# Homo sapiens ERCC6L DNA excision repair protein ERCC-6-like (entries 1 to 282 of 564)

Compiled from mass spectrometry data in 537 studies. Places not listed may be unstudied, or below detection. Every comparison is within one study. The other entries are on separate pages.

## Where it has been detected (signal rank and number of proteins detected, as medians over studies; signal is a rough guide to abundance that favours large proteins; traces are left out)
- LM2 cells; rank 440 of 7400 (1 study)
- 1321N1 cells; rank 740 of 11000 (1 study)
- EBC-1 cells; rank 700 of 7100 (1 study)
- LPS141 cells; rank 770 of 6600 (1 study)
- NALM-6 cells; rank 940 of 8100 (1 study)
- embryoid bodies; rank 1000 of 7200 (1 study)
- KBM-7 cells; rank 1100 of 7500 (1 study)
- A549-hACE2 cells (Homo sapiens with Severe acute respiratory syndrome coronavirus 2); rank 1000 of 6700 (1 study)
- SNU-C5 cells (Homo sapiens with Escherichia coli); rank 1200 of 9100 (1 study)
- A549 cells (Homo sapiens with Simian adenovirus Y25 with Severe acute respiratory syndrome coronavirus 2); rank 1100 of 6400 (1 study)
- A549-hACE2 cells; rank 1100 of 6700 (1 study)
- SNU-C5 cells; rank 1200 of 8000 (1 study)
- U1 cells (Homo sapiens with Human immunodeficiency virus 1); rank 1100 of 6400 (1 study)
- HCCLM3 cells; rank 1100 of 5800 (1 study)
- 1BR3-hTERT cells; rank 1300 of 7400 (1 study)
- RC-K8 cells; rank 1400 of 7800 (1 study)
- ovarian clear cell carcinoma cells; rank 1200 of 6100 (1 study)
- SNU-423 cells; rank 1300 of 6600 (1 study)
- urothelial cells (Homo sapiens with BK polyomavirus); rank 1400 of 7500 (1 study)
- renal proximal tubular epithelial cells (Homo sapiens with BK polyomavirus); rank 1500 of 7500 (1 study)
- urothelial cells; rank 1500 of 7500 (1 study)
- NCI-H292 cells; rank 1400 of 6000 (1 study)
- osteosarcoma cells; rank 1500 of 7100 (1 study)
- PANC-1 cells; rank 1500 of 7200 (4 studies, 1200 to 3100)
- lymphoma cell lines; rank 1800 of 9100 (1 study)
- A549 cells (Homo sapiens with Influenza B virus); rank 1400 of 5300 (1 study)
- LNCaP AI cells; rank 1500 of 6700 (1 study)
- renal proximal tubular epithelial cells; rank 1600 of 7500 (1 study)
- U937 cells; rank 1400 of 5400 (6 studies, 680 to 1500)
- CHME3 cells; rank 1200 of 3800 (1 study)
- giant cell tumor of bone cells; rank 1600 of 7000 (1 study)
- HEK293 Flp-In cells; rank 1900 of 8400 (1 study)
- MFM223 and MDA-MB-231 cells; rank 1700 of 6900 (1 study)
- UM-UC-3 cells; rank 1400 of 4100 (2 studies, 1100 to 1600)
- Panc 10.05 cells; rank 1600 of 5500 (1 study)
- T-ALL cells; rank 1900 of 7500 (1 study)
- GP2d cells; rank 1700 of 6200 (1 study)
- OCI-Ly1 cells; rank 2000 of 7900 (1 study)
- bone marrow mesenchymal stem cells; rank 1900 of 7100 (1 study)
- HFFF-TERT fibroblasts (Homo sapiens with Vaccinia virus); rank 1900 of 6900 (2 studies, 1500 to 2300)
- bladder cancer cell lines; rank 1600 of 4900 (1 study)
- glioma stem cells; rank 2100 of 8500 (2 studies, 1100 to 3000)
- HFFF-TERT fibroblasts (Homo sapiens with human cytomegalovirus); rank 1700 of 5800 (1 study)
- HUVEC-CS cells; rank 1800 of 5900 (1 study)
- RKO cells; rank 1800 of 5900 (7 studies, 1100 to 3800)
- T24 cells; rank 2000 of 7700 (2 studies, 1200 to 2900)
- pancreatic cancer cells; rank 2000 of 7000 (2 studies, 1400 to 2500)
- foreskin fibroblasts; rank 2000 of 7200 (1 study)
- pluripotent stem cells; rank 1800 of 5600 (1 study)
- K029A cells; rank 1900 of 6600 (1 study)
- HFFF-TERT fibroblasts; rank 2000 of 6900 (2 studies, 1600 to 2400)
- KYSE-270 cells; rank 2200 of 8300 (1 study)
- A549 cells (Homo sapiens with Human adenovirus C serotype 5); rank 1800 of 5600 (1 study)
- Burkitt lymphoma tumor; rank 1700 of 4900 (1 study)
- iPSC-derived midbrain progenitor cells; rank 2000 of 6700 (1 study)
- PC-3 and PC-3M cells; rank 1300 of 2600 (1 study)
- induced pluripotent stem cells; rank 2200 of 7700 (14 studies, middle half 1700 to 3500)
- hTERT RPE-1 cells; rank 2200 of 7800 (2 studies, 1200 to 3200)
- NCI-H1975 cells; rank 2200 of 7900 (1 study)
- LS180 cells; rank 2600 of 11000 (1 study)
- stem cell-derived cerebral organoids; rank 1900 of 5600 (1 study)
- 2-cell embryo; rank 2000 of 6100 (1 study)
- 293T cells (Homo sapiens with Severe acute respiratory syndrome coronavirus 2); rank 2200 of 7600 (1 study)
- 293T cells; rank 2200 of 7600 (1 study)
- U2OS cells; rank 2100 of 6400 (15 studies, middle half 1500 to 2600)
- HAP1 cells; rank 2200 of 7000 (12 studies, middle half 1800 to 2300)
- BLM cells; rank 2300 of 7700 (1 study)
- H1299 cells; rank 2300 of 7500 (2 studies, 1400 to 3100)
- HaCaT cells; rank 2400 of 8400 (3 studies, 2300 to 3500)
- A549 cells; rank 2100 of 6500 (22 studies, middle half 1800 to 2300)
- A549 cells (Homo sapiens with Influenza A virus); rank 2200 of 7100 (4 studies, 2000 to 2800)
- U251 cells; rank 2200 of 6600 (2 studies, 2100 to 2300)
- TIG-3 cells; rank 2200 of 6700 (1 study)
- cultured breast cell line; rank 2200 of 6900 (1 study)
- NCI-H929 cells; rank 2500 of 8500 (1 study)
- HT-1080 cells; rank 2500 of 8200 (3 studies, 2400 to 2800)
- colon cancer cells; rank 2200 of 6100 (1 study)
- NCI-H23 cells; rank 2200 of 6100 (2 studies, 2100 to 2200)
- MIA PaCa-2 cells; rank 2200 of 6100 (8 studies, middle half 1400 to 2300)
- osteoblasts; rank 2400 of 7100 (1 study)
- D283 Med cells; rank 2800 of 9600 (1 study)
- LS1034 cells; rank 2500 of 7900 (1 study)
- low-grade serous ovarian cancer cells; rank 1700 of 3400 (1 study)
- fibroblasts (Homo sapiens with Murine respirovirus); rank 2400 of 7300 (1 study)
- HL-60 cells; rank 2200 of 5700 (3 studies, 1600 to 3800)
- germinal vesicle oocytes; rank 2200 of 6000 (1 study)
- JJN-3 cells; rank 2600 of 8400 (1 study)
- MNT-1 cells; rank 2200 of 5800 (2 studies, 1800 to 2600)
- SUM159PT cells; rank 2300 of 6400 (3 studies, 1800 to 2500)
- Hs 578T cells; rank 2100 of 5500 (1 study)
- SW480 cells; rank 2500 of 7400 (6 studies, 2000 to 3500)
- HK-2 cells (Homo sapiens with Severe acute respiratory syndrome coronavirus 2); rank 1900 of 4300 (1 study)
- HCT116 cells; rank 2200 of 6000 (27 studies, middle half 1600 to 2900)
- Flp-In 293 cells; rank 2500 of 7700 (1 study)
- OECM-1 cells; rank 2400 of 6700 (1 study)
- HT-29 cells; rank 2500 of 7500 (5 studies, 1000 to 4700)
- A549 cells (Homo sapiens with Severe acute respiratory syndrome coronavirus 2); rank 2000 of 4500 (3 studies, 1400 to 2900)
- soleus muscle; rank 2200 of 5800 (1 study)
- SCC13 cells; rank 1900 of 4400 (1 study)
- HEK293T cells; rank 2300 of 6200 (29 studies, middle half 1800 to 2800)
- OVCAR-8 cells; rank 2400 of 6300 (2 studies, 1200 to 3500)
- GAMG cells; rank 2500 of 7000 (2 studies, 1400 to 3600)
- trophectoderm-like cells; rank 2800 of 8600 (1 study)
- OPM-2 cells; rank 2700 of 8100 (1 study)
- iPS cells; rank 2600 of 7100 (2 studies, 2300 to 2800)
- HMy2.C1R cells; rank 2700 of 7700 (1 study)
- mesangial cells; rank 2500 of 6800 (1 study)
- naive pluripotent stem cells; rank 2000 of 4300 (1 study)
- cancer cell lines; rank 2600 of 6900 (2 studies, 1700 to 3500)
- MEL202 R625G-DEG cells; rank 2700 of 7900 (1 study)
- MDA-MB-231 cells; rank 2300 of 5300 (26 studies, middle half 1800 to 2600)
- Ramos cells; rank 2300 of 5500 (4 studies, 1600 to 2800)
- COR-L24 cells; rank 2900 of 8500 (1 study)
- heart; rank 2000 of 4200 (1 study)
- SNU-387 cells; rank 2500 of 6300 (2 studies, 800 to 4200)
- PC-3 cells; rank 2700 of 7200 (6 studies, 1600 to 3500)
- HaCaT cells (Homo sapiens with Human alphaherpesvirus 1); rank 2400 of 5800 (1 study)
- OCI cells; rank 1700 of 2900 (1 study)
- EA.hy926 cells; rank 2800 of 7900 (2 studies, 2700 to 2900)
- K562 cells; rank 2700 of 7000 (16 studies, middle half 1900 to 3400)
- BT-20 cells; rank 2900 of 8100 (1 study)
- iPSC-derived cardiomyocyte differentiation culture; rank 2100 of 4400 (1 study)
- Calu-3 cells (Homo sapiens with Severe acute respiratory syndrome coronavirus 2); rank 2800 of 7400 (3 studies, 2200 to 4900)
- WPMY-1 cells; rank 1800 of 3100 (1 study)
- Hep3B2.1-7 cells; rank 2600 of 6600 (1 study)
- Patu-T cells; rank 1700 of 2800 (1 study)
- Flp-In T-REx 293 cells; rank 2900 of 8300 (1 study)
- TEX cells; rank 2700 of 6800 (1 study)
- embryonic stem cells; rank 2800 of 7200 (5 studies, 870 to 4000)
- heart left ventricle; rank 1600 of 2500 (1 study)
- A1847 cells; rank 2200 of 4400 (1 study)
- MDA-MB-468 cells; rank 2700 of 6700 (3 studies, 2200 to 3900)
- T cells; rank 2200 of 4400 (1 study)
- iPSC-derived neurons; rank 2600 of 6300 (2 studies, 2400 to 2900)
- SCC61 cells; rank 1900 of 3300 (1 study)
- SK-MEL-28 cells; rank 3500 of 11000 (1 study)
- A2780 cells; rank 2900 of 7300 (3 studies, 2800 to 3400)
- MelJuSo cells; rank 2700 of 6700 (1 study)
- 143B cells; rank 2300 of 4500 (1 study)
- ML-2 cells; rank 2600 of 5800 (1 study)
- luminal progenitor cells; rank 2600 of 5800 (1 study)
- H9 embryonic stem cells; rank 2300 of 4600 (1 study)
- Huh7 cells (Homo sapiens with Severe acute respiratory syndrome coronavirus 2); rank 3000 of 7600 (1 study)
- BT-549 cells; rank 2900 of 7000 (3 studies, 1700 to 3300)
- cervical squamous cell carcinoma cells; rank 2700 of 6300 (1 study)
- HMC3 cells; rank 3100 of 8100 (2 studies, 2200 to 4000)
- U-87 MG cells; rank 3100 of 7900 (2 studies, 1900 to 4200)
- AC16 cells; rank 2800 of 6500 (2 studies, 2100 to 3500)
- 22Rv1 cells; rank 2700 of 6000 (3 studies, 2600 to 3700)
- H441 cells; rank 3100 of 7700 (2 studies, 2800 to 3400)
- Jurkat cells; rank 2800 of 6500 (13 studies, middle half 2000 to 3500)
- LX-2 cells; rank 3000 of 7300 (2 studies, 2700 to 3300)
- MDA-MB-231-LM2 cells; rank 2600 of 5600 (1 study)
- SW620 cells; rank 2800 of 6700 (4 studies, 2300 to 3200)
- fibroblasts; rank 3000 of 7500 (2 studies, 2400 to 3600)
- A673 cells; rank 2800 of 6300 (1 study)
- ES-2 cells; rank 2400 of 4800 (1 study)
- HFFF2 cells (Homo sapiens with Human betaherpesvirus 5); rank 2900 of 6800 (1 study)
- LNCaP cells; rank 2800 of 6300 (4 studies, 2300 to 4300)
- HCT-15 cells; rank 2700 of 5900 (2 studies, 2100 to 3400)
- NCI-H2030 cells; rank 2800 of 6200 (1 study)
- NT2-D1 cells; rank 2500 of 4800 (1 study)
- MOLT-4 cells; rank 2700 of 5600 (2 studies)
- HEK293 cells; rank 3000 of 7100 (28 studies, middle half 2300 to 4100)
- A375 cells; rank 2900 of 6200 (9 studies, middle half 2400 to 2900)
- MCF7 and T47D cells; rank 3100 of 7400 (1 study)
- trophoblast stem cells; rank 2600 of 5200 (2 studies, 1700 to 3500)
- Caki-1 cells; rank 2100 of 3400 (1 study)
- SK-MEL-147 cells; rank 3300 of 8000 (1 study)
- A-498 cells; rank 3200 of 7400 (1 study)
- tumor pericytes; rank 2700 of 5600 (1 study)
- A375R cells; rank 2800 of 5600 (1 study)
- Caco-2 cells; rank 3100 of 6800 (3 studies, 2600 to 3400)
- HPAC cells; rank 2900 of 6100 (1 study)
- HBEC3-KT cells; rank 2500 of 4600 (1 study)
- Caco-2 cells (Homo sapiens with Severe acute respiratory syndrome coronavirus 2); rank 2900 of 5900 (2 studies, 2600 to 3100)
- DLD-1 cells; rank 3300 of 7800 (4 studies, 2400 to 4900)
- cultured cancer cells; rank 3400 of 8300 (1 study)
- MCF-7 cells; rank 3200 of 7200 (15 studies, middle half 2100 to 4100)
- A549-ACE2 cells; rank 2800 of 5700 (3 studies, 1500 to 3300)
- BxPC-3 cells; rank 2200 of 3400 (2 studies)
- PLB-985 cells; rank 2900 of 5900 (1 study)
- skin fibroblasts; rank 3100 of 6500 (2 studies, 1600 to 4600)
- placenta barrier model; rank 3200 of 7200 (1 study)
- colorectal cancer organoids; rank 3100 of 6400 (1 study)
- UT-7 cells; rank 2900 of 5900 (1 study)
- OVCAR-3 cells; rank 3600 of 8700 (2 studies, 3100 to 4000)
- BJ-5ta cells; rank 3100 of 6400 (1 study)
- A549-ACE2 cells (Homo sapiens with Severe acute respiratory syndrome coronavirus 2); rank 2900 of 5700 (3 studies, 1300 to 3300)
- SQ20B cells; rank 2200 of 3200 (1 study)
- NCI-H1568 cells; rank 3300 of 7200 (1 study)
- SW1990 cells; rank 3300 of 7000 (1 study)
- KM12SM cells; rank 3200 of 6700 (1 study)
- HEK293A cells; rank 2600 of 4400 (1 study)
- DU145 cells; rank 3100 of 6000 (1 study)
- glioblastoma stem cells; rank 2300 of 3400 (1 study)
- HFFF2 cells; rank 3300 of 6700 (1 study)
- THP-1 cells; rank 3100 of 5900 (3 studies, 2700 to 3400)
- AsPC-1 cells; rank 3300 of 6700 (1 study)
- keratinocytes; rank 2600 of 4200 (1 study)
- umbilical vein endothelial cells; rank 3100 of 5900 (2 studies, 2800 to 3400)
- NIH:OVCAR-3 cells; rank 2900 of 4900 (1 study)
- LM3 cells; rank 3000 of 5300 (1 study)
- hematopoietic stem cells; rank 2400 of 3500 (1 study)
- LS174T cells; rank 3200 of 6000 (1 study)
- RCC4 cells; rank 3300 of 6300 (1 study)
- OV81.2 cells; rank 3500 of 7200 (1 study)
- Mast97 cells; rank 3900 of 8700 (1 study)
- LP-1 cells; rank 3700 of 8100 (1 study)
- ChiPS4 cells; rank 2600 of 3900 (1 study)
- NB1 cells; rank 3800 of 8300 (2 studies, 3700 to 3900)
- SH-SY5Y cells; rank 3600 of 7500 (11 studies, middle half 2900 to 3800)
- T-REx-293 cells; rank 3500 of 7100 (2 studies, 2400 to 4700)
- Kasumi-1 cells; rank 2800 of 4500 (3 studies, 1200 to 3300)
- SKOV3-IP1 cells; rank 3400 of 6300 (1 study)
- MAST109 cells; rank 3900 of 8700 (1 study)
- SK-MEL-239 cells; rank 2900 of 4700 (1 study)
- H4 cells; rank 3000 of 5100 (1 study)
- Ishikawa cells; rank 3500 of 6800 (1 study)
- Huh7 cells; rank 3700 of 7600 (7 studies, 3000 to 5600)
- ERα-CALUX cells; rank 2900 of 4700 (1 study)
- GSC456 glioblastoma stem cells; rank 3600 of 7000 (1 study)
- IGROV1 cells; rank 3100 of 5200 (1 study)
- OCI-AML3 cells; rank 3100 of 5200 (2 studies, 2400 to 3800)
- vertebra; rank 3300 of 5700 (1 study)
- Huh7 cells (Homo sapiens with MERS coronavirus); rank 3600 of 6900 (1 study)
- HPAF-II cells; rank 3100 of 4900 (1 study)
- cancer-associated fibroblasts; rank 3600 of 6700 (2 studies, 2500 to 4700)
- NB4 cells; rank 3400 of 6000 (1 study)
- N/TERT keratinocytes; rank 3000 of 4700 (1 study)
- mesenchymal stem cells; rank 3800 of 7500 (1 study)
- dermal microvascular endothelial cells; rank 3600 of 6700 (2 studies, 3000 to 4300)
- HPNE cells; rank 3100 of 4900 (1 study)
- THP-1 macrophages; rank 3800 of 7100 (1 study)
- HFFF-TERT fibroblasts (Homo sapiens with Human betaherpesvirus 5); rank 3500 of 6200 (1 study)
- SEM cells; rank 4100 of 8100 (1 study)
- brain endothelial cells; rank 4200 of 8500 (1 study)
- THP-1 macrophages (Homo sapiens with Vaccinia virus); rank 3900 of 7200 (1 study)
- A431 cells; rank 4100 of 8000 (2 studies, 3500 to 4600)
- OCI-AML2 cells; rank 3300 of 5200 (2 studies, 2400 to 4200)
- OE33 cells; rank 3400 of 5500 (1 study)
- A549-ACE2 cells (Homo sapiens with Severe acute respiratory syndrome-related coronavirus); rank 3500 of 5700 (1 study)
- OVSAHO cells; rank 3200 of 5000 (1 study)
- MCF10A cells; rank 3900 of 7400 (3 studies, 3200 to 5300)
- neural stem cells; rank 4200 of 8400 (2 studies, 4000 to 4500)
- SCaBER cells; rank 3400 of 5400 (1 study)
- RPE-1 cells; rank 3200 of 4600 (1 study)
- Calu-3 cells; rank 4000 of 7400 (2 studies, 3200 to 4900)
- iPSC-derived cardiac cells; rank 3900 of 6800 (1 study)
- PNT1A cells; rank 3400 of 5300 (1 study)
- JeKo-1 cells; rank 3500 of 5500 (1 study)
- T47D cells; rank 3600 of 5700 (4 studies, 3000 to 4000)
- skull; rank 3400 of 5100 (1 study)
- BT-474 cells; rank 4200 of 8000 (2 studies, 3000 to 5400)
- WM239A cells; rank 4000 of 7200 (1 study)
- SK-N-BE(2) cells (Homo sapiens with Human alphaherpesvirus 3); rank 3600 of 5600 (1 study)
- SET-2 cells; rank 3700 of 5900 (1 study)
- HepG2 cells; rank 4300 of 8200 (7 studies, 3100 to 5600)
- prostate cancer cells; rank 4700 of 9600 (1 study)
- PSN1 cells; rank 4600 of 8900 (1 study)
- induced neurons; rank 4400 of 8100 (2 studies, 2200 to 6600)
- SD-1 cells; rank 3700 of 5700 (1 study)
- aortic endothelial cells; rank 4500 of 8600 (1 study)
- SK-N-BE(2) cells; rank 4000 of 6800 (2 studies, 3600 to 4500)
- EOL-1 cells; rank 3700 of 5900 (1 study)
- SW1463 cells; rank 4500 of 8600 (1 study)
- SIG-M5 cells; rank 3700 of 5800 (1 study)
- Ewing sarcoma cells; rank 4200 of 7300 (1 study)
- CaOV3 cells; rank 3500 of 5000 (1 study)
- MM.1S cells; rank 4100 of 6900 (4 studies, 1400 to 4700)
- BE(2)-C cells; rank 4300 of 7400 (1 study)
- cerebral organoids; rank 3600 of 5400 (1 study)
- KCNR cells; rank 4600 of 8700 (1 study)
- neural progenitor cells; rank 4300 of 7500 (2 studies, 3500 to 5100)
- QBI-293 cells; rank 4100 of 7000 (1 study)
- SKM-1 cells; rank 3800 of 6000 (1 study)
- dermal fibroblasts; rank 3900 of 6100 (2 studies, 3400 to 4400)
- KM12C cells; rank 4100 of 6800 (1 study)
- KG-1 cells; rank 3900 of 6000 (1 study)
- PL-21 cells; rank 3800 of 5700 (1 study)
- HFF-1 cells; rank 4100 of 6500 (2 studies, 2500 to 5700)
- Ewing sarcoma xenograft tumors (Homo sapiens with Mus musculus); rank 3800 of 5600 (1 study)